## USP28 USP domain-containing protein in Cavia porcellus

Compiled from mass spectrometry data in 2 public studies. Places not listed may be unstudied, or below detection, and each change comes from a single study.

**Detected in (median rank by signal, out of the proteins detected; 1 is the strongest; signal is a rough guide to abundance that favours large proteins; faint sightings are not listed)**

  retina — #3800 of 6600 (1 study)
  sclera — #4200 of 6100 (1 study)

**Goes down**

  aortic constriction plus isoproterenol heart failure vs sham control — left ventricle free wall of guinea pig hearts — 1.5-fold (n=4)